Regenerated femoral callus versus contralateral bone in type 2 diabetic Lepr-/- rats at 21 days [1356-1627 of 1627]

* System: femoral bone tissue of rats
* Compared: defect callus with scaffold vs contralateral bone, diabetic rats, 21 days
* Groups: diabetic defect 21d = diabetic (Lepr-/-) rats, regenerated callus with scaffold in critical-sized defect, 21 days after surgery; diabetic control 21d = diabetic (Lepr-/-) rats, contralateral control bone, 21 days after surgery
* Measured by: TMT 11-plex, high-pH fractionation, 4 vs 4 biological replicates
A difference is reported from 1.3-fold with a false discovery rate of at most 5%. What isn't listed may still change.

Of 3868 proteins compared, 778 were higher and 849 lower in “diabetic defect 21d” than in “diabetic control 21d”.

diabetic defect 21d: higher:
gene	protein id	factor	consistent replicates
Nr3c1	P06536	1.4-fold	4/4
P4ha2	A0A8I6ASK1	1.4-fold	4/4
Acp5	P29288	1.4-fold	4/4
Arhgdia	Q5XI73	1.4-fold	4/4
Ndufb3	A0A8I5Y9A4	1.4-fold	4/4
Mdp1	D4A4U3	1.4-fold	4/4
Plod3	Q5U367	1.4-fold	4/4
Cnp	P13233	1.4-fold	4/4
Bcl7c	D3ZUL4	1.4-fold	4/4
Mnda	Q5U2R8	1.4-fold	4/4
Commd10	A0A8I6AI54	1.4-fold	4/4
Fbln5	Q9WVH8	1.4-fold	4/4
Cd59	P27274	1.4-fold	4/4
Nenf	Q6IUR5	1.4-fold	4/4
Pcbd2	A0A8I6AE92	1.4-fold	4/4
Etfb	Q68FU3	1.4-fold	4/4
Actr1b	F7F067	1.4-fold	4/4
Hdgf	Q8VHK7	1.4-fold	4/4
Denr	D3ZU54	1.4-fold	4/4
C8g	D3ZPI8	1.4-fold	4/4
Atf2	Q00969	1.4-fold	4/4
Akap12	Q5QD51	1.4-fold	4/4
Vcpip1	Q8CF97	1.4-fold	4/4
G3bp2	Q6AY21	1.4-fold	4/4
Erc1	Q811U3	1.4-fold	4/4
Acsf3	D3ZUX7	1.4-fold	2/2
ENSRNOG00000063707	A0A8I5Y662	1.4-fold	4/4
Pfdn2	B0BN18	1.4-fold	4/4
Zc3h15	Q6U6G5	1.4-fold	4/4
H1f2	A0A0G2K654	1.4-fold	4/4
Npc2	F7FJQ3	1.4-fold	4/4
Ptk7	A0A8I6AKN3	1.4-fold	4/4
Rps15	P62845	1.4-fold	4/4
Tfg	Q4R1A4	1.4-fold	4/4
S100a11	Q6B345	1.4-fold	4/4
Nmt1	Q8K1Q0	1.4-fold	4/4
Hdlbp	Q9Z1A6	1.4-fold	4/4
Lrrc59	Q5RJR8	1.4-fold	4/4
Ywhag	P61983	1.4-fold	4/4
Septin9	Q9QZR6	1.4-fold	4/4
Fam114a1	D4A777	1.4-fold	4/4
Npepl1	D4A3E2	1.4-fold	4/4
Sh3pxd2b	M0RCP2	1.4-fold	4/4
Itgb1bp2	D3ZW59	1.4-fold	2/2
Mbd2	D4A986	1.4-fold	4/4
Pabpc4	G3V9N0	1.4-fold	4/4
Stau1	Q9ET50	1.4-fold	4/4
Rps27a	P62982	1.3-fold	4/4
Lrrfip2	Q4V7E8	1.3-fold	4/4
Lbp	Q63313	1.3-fold	4/4
Rpl23	P62832	1.3-fold	4/4
Sorbs2	O35413	1.3-fold	4/4
Ptx3	D3ZT94	1.3-fold	4/4
Ndufb4	F1LPG5	1.3-fold	4/4
Gatad2b	A0A0G2JZR6	1.3-fold	4/4
Cpq	Q6IRK9	1.3-fold	4/4
Pawr	Q62627	1.3-fold	4/4
Ndufb10	D4A0T0	1.3-fold	4/4
Fkbp14	A0A8I5ZNP3	1.3-fold	4/4
Lasp1	Q99MZ8	1.3-fold	4/4
Hnrnph3	A0A0G2JVA2	1.3-fold	4/4
P3h1	Q9R1J8	1.3-fold	4/4
Crk	Q63768	1.3-fold	4/4
Gosr2	O35165	1.3-fold	4/4
Mrps11	D4A040	1.3-fold	4/4
Lsp1	A0A8I6GLM4	1.3-fold	4/4
Sra1	Q6QGW5	1.3-fold	4/4
Eif2ak2	Q63184	1.3-fold	4/4
Lmo7	A0A8I6AMI4	1.3-fold	4/4
Dync1li2	Q62698	1.3-fold	4/4
Clip1	Q9JK25	1.3-fold	4/4
Rpl7a	P62425	1.3-fold	4/4
Mmp19	C0M4B0	1.3-fold	4/4
Akr1b8	A0A8I5ZY17	1.3-fold	4/4
Fkbp10	Q5U2V1	1.3-fold	4/4
Lamp2	P17046	1.3-fold	4/4
Srsf3	A0A8I6A2P1	1.3-fold	4/4
Q642A4	Q642A4	1.3-fold	4/4
Serpinc1	F7EY53	1.3-fold	4/4
Arl3	P37996	1.3-fold	4/4
Hsd17b10	O70351	1.3-fold	4/4
Cstb	P01041	1.3-fold	4/4
Lzic	Q5PQN7	1.3-fold	4/4
Snx3	Q5U211	1.3-fold	4/4
Llph	B0BN98	1.3-fold	4/4
Pdlim1	P52944	1.3-fold	4/4
Cd2ap	F1LRS8	1.3-fold	4/4
Gyg1	O08730	1.3-fold	4/4
Fkbp15	A0A8I5ZXY2	1.3-fold	4/4
Lrrfip1	Q66HF9	1.3-fold	4/4
Fetub	Q9QX79	1.3-fold	4/4
Mvp	Q62667	1.3-fold	4/4
Nolc1	P41777	1.3-fold	4/4
Pfdn5	F7FF81	1.3-fold	4/4
Rpl18a	P62718	1.3-fold	4/4
Acyp1	D4A6X4	1.3-fold	4/4
Chmp1b2	A0A8I6AP66	1.3-fold	4/4
Hnrnph2	Q6AY09	1.3-fold	4/4
Limch1	A0A8I6AWU4	1.3-fold	4/4
Fhl2	O35115	1.3-fold	4/4

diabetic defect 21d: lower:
gene name	accession	factor	consistent replicates
Aldh9a1	Q9JLJ3	1.4-fold	4/4
Actr2	Q5M7U6	1.4-fold	4/4
Actl6a	A0A8I6AT89	1.4-fold	4/4
Lect2	D4A526	1.4-fold	4/4
Padi2	P20717	1.4-fold	4/4
Mtarc2	O88994	1.4-fold	4/4
Prmt1	Q63009	1.4-fold	4/4
Hk2	P27881	1.4-fold	4/4
Pdxp	Q8VD52	1.4-fold	4/4
Tcp1	P28480	1.4-fold	4/4
Matn1	Q5XI24	1.4-fold	4/4
Ppp2r5c	A0A8I6AAX1	1.4-fold	4/4
A0A0G2JVD4	A0A0G2JVD4	1.4-fold	4/4
Minpp1	O35217	1.4-fold	4/4
Wdr91	B2RYI0	1.4-fold	4/4
Slc25a10	O89035	1.4-fold	4/4
Hdac1	Q4QQW4	1.4-fold	4/4
Cr1l	Q63135	1.4-fold	4/4
Uba2	F1LS72	1.4-fold	4/4
Ddx21	Q3B8Q1	1.4-fold	4/4
Copg1	Q4AEF8	1.4-fold	4/4
Snx27	Q8K4V4	1.4-fold	4/4
Gstm1	P04905	1.4-fold	4/4
Ecm2	D3ZS41	1.4-fold	4/4
Ranbp10	A0A8I6AKP2	1.4-fold	4/4
Col5a1	Q9JI03	1.4-fold	4/4
Dars1	P15178	1.4-fold	4/4
Eif2b3	P70541	1.4-fold	4/4
Sh3bp1	D3ZFJ3	1.4-fold	4/4
Rbbp7	Q71UF4	1.4-fold	4/4
Ilk	Q99J82	1.4-fold	4/4
Por	P00388	1.4-fold	4/4
Vars1	Q04462	1.4-fold	4/4
Papola	A0A8I6G740	1.4-fold	4/4
Slc25a5	Q09073	1.4-fold	4/4
Zcchc8	A0A8I5ZR78	1.4-fold	4/4
Gspt1	Q6AYD5	1.4-fold	4/4
Nckap1l	D3Z8V4	1.4-fold	4/4
Eef2	P05197	1.4-fold	4/4
Gps1	P97834	1.4-fold	4/4
Pcsk6	Q63415	1.4-fold	4/4
Utrn	G3V7L1	1.4-fold	4/4
Lama5	A0A8I6A4V6	1.4-fold	4/4
Loxl4	D4A9V5	1.4-fold	4/4
Xirp2	Q71LX6	1.4-fold	4/4
Nubp1	Q5I0L4	1.4-fold	4/4
Aldh18a1	A0A8I6AAN3	1.4-fold	4/4
Dpp3	O55096	1.4-fold	4/4
Cdc37	Q63692	1.4-fold	4/4
Luc7l	A0A8I6A458	1.4-fold	4/4
Reep5	B2RZ37	1.4-fold	4/4
Npepps	F1M9V7	1.4-fold	4/4
Nsf	Q9QUL6	1.4-fold	4/4
Kpna3	A0A8I6AIU8	1.4-fold	4/4
Rab10	P35281	1.4-fold	4/4
Chgb	O35314	1.4-fold	4/4
Luc7l3	A0A8I6AE53	1.4-fold	4/4
Ppp1ca	P62138	1.4-fold	4/4
Arpc4	A0A8I6ALX8	1.4-fold	4/4
Ehd1	Q641Z6	1.4-fold	4/4
Pdcd10	Q6NX65	1.4-fold	4/4
Dnajb1	D3ZUU5	1.4-fold	4/4
Prkcd	P09215	1.4-fold	4/4
Rad50	Q9JIL8	1.4-fold	4/4
Ptprc	P04157	1.4-fold	4/4
Nucb1	Q63083	1.4-fold	4/4
Ppat	P35433	1.4-fold	4/4
Ero1a	Q8R4A1	1.4-fold	4/4
Arf5	P84083	1.4-fold	4/4
Gcn1	F1LRI5	1.4-fold	4/4
Csnk2b	P67874	1.4-fold	4/4
Sf3a3	Q4KLI7	1.4-fold	4/4
Ganab	D3ZAN3	1.4-fold	4/4
Hebp1	B4F7C7	1.4-fold	4/4
Fbxw8	P0DL28	1.3-fold	4/4
Cbl	A0A8I6G861	1.3-fold	4/4
Csnk2a1	P19139	1.3-fold	4/4
Arih1	A0A8I6A015	1.3-fold	4/4
Tcirg1	A0A8I5ZND3	1.3-fold	4/4
Thop1	P24155	1.3-fold	4/4
Ptpn1	P20417	1.3-fold	4/4
Tgfb2	Q07257	1.3-fold	4/4
Nup37	A0A8I6GDJ4	1.3-fold	4/4
F13a1	O08619	1.3-fold	4/4
Zc3hav1	Q8K3Y6	1.3-fold	4/4
Copb1	P23514	1.3-fold	4/4
Actr3	Q4V7C7	1.3-fold	4/4
Csnk1a1	P97633	1.3-fold	4/4
Metap2	P38062	1.3-fold	4/4
Prpf6	A1A5S1	1.3-fold	4/4
Akt2	P47197	1.3-fold	4/4
Acap2	Q5FVC7	1.3-fold	4/4
Cilp2	D3ZE05	1.3-fold	4/4
Gabarapl2	P60522	1.3-fold	4/4
Stat5b/Stat5a	P52632	1.3-fold	4/4
Sec62	A0A8I6A8V9	1.3-fold	4/4
Slc25a13	F1LZW6	1.3-fold	2/2
ENSRNOG00000069456	A0A8I6GJ97	1.3-fold	4/4
Cops3	Q68FW9	1.3-fold	4/4
Mob1a	Q3T1J9	1.3-fold	4/4
Ywhab	P35213	1.3-fold	4/4
Nmnat3	F7F588	1.3-fold	4/4
Rexo2	Q5U1X1	1.3-fold	4/4
A0A146J2K6	A0A146J2K6	1.3-fold	4/4
M6pr	Q6AY20	1.3-fold	4/4
Diaph1	F1M775	1.3-fold	4/4
Rps6ka1	Q63531	1.3-fold	4/4
Sec24c	A0A0G2JZF0	1.3-fold	4/4
Mlec	Q5FVQ4	1.3-fold	4/4
Eprs1	A0A8I6G8C4	1.3-fold	4/4
Epb41	A0A0G2KAK2	1.3-fold	4/4
Iah1	Q711G3	1.3-fold	4/4
Sec23b	D3ZCT7	1.3-fold	4/4
Fasn	P12785	1.3-fold	4/4
Parp1	P27008	1.3-fold	4/4
Myo1g	A0A0G2K6E3	1.3-fold	4/4
Ppm1b	P35815	1.3-fold	4/4
Pdcd6	G3V7W1	1.3-fold	4/4
Sf3b5	D4A5T1	1.3-fold	4/4
Stk4	D4A648	1.3-fold	4/4
Apmap	Q7TP48	1.3-fold	4/4
Etf1	Q5U2Q7	1.3-fold	4/4
Pgp	D3ZDK7	1.3-fold	4/4
Ddx39b	Q63413	1.3-fold	4/4
Ipo9	D4A857	1.3-fold	4/4
Scfd1	Q62991	1.3-fold	4/4
Cyrib	A0A0G2JXI6	1.3-fold	4/4
Gtf2i	Q5U2Y1	1.3-fold	4/4
Usp5	D3ZVQ0	1.3-fold	4/4
Polr2g	P62489	1.3-fold	4/4
Smc1a	Q9Z1M9	1.3-fold	4/4
Lox	P16636	1.3-fold	4/4
Top1	Q9WUL0	1.3-fold	4/4
Bdh1	P29147	1.3-fold	4/4
Smarca4	Q8K1P7	1.3-fold	4/4
Anxa7	Q6IRJ7	1.3-fold	4/4
Mat2a	P18298	1.3-fold	4/4
Npl	Q66H59	1.3-fold	4/4
Tmpo	A0A8I6AFR4	1.3-fold	4/4
Adamts17	A0A8I5ZWR9	1.3-fold	4/4
Impa1	P97697	1.3-fold	4/4
Psme2	Q63798	1.3-fold	4/4
Pxdn	A0A0G2JWB6	1.3-fold	4/4
Specc1	A0A0G2K5D7	1.3-fold	4/4
Chid1	A0JPQ9	1.3-fold	4/4
Psmb10	Q4KM35	1.3-fold	4/4
Cct7	A0A8I6AR12	1.3-fold	4/4
Rps6ka5	A0A8I6A7D1	1.3-fold	4/4
Kcnab2	P62483	1.3-fold	4/4
Gpi	Q6P6V0	1.3-fold	4/4
Ptpre	B2GV87	1.3-fold	4/4
Mat2b	Q5U2R0	1.3-fold	4/4
Esyt1	Q9Z1X1	1.3-fold	4/4
Numa1	F1LW91	1.3-fold	4/4
Itsn2	A0A8I6AMD2	1.3-fold	4/4
Cct3	Q6P502	1.3-fold	4/4
Rab11fip1	Q3B7T9	1.3-fold	4/4
Cd9	P40241	1.3-fold	4/4
Pip4k2a	Q9R0I8	1.3-fold	4/4
Twf2	B0BMY7	1.3-fold	4/4
Psmd3	Q5U2S7	1.3-fold	4/4
Gusb	P06760	1.3-fold	4/4
Polr2b	G3V8Y5	1.3-fold	4/4
Cct6a	F7ELS2	1.3-fold	4/4
Matn2	A0A8I6GJR4	1.3-fold	4/4
Erap1	Q9JJ22	1.3-fold	4/4
Flna	A0A8I5ZV49	1.3-fold	4/4
Otub1	B2RYG6	1.3-fold	4/4
Rnf114	Q6J2U6	1.3-fold	4/4
Loxl3	D3ZP82	1.3-fold	4/4
Fam3c	Q810F4	1.3-fold	4/4
Fam98a	Q5FWT1	1.3-fold	4/4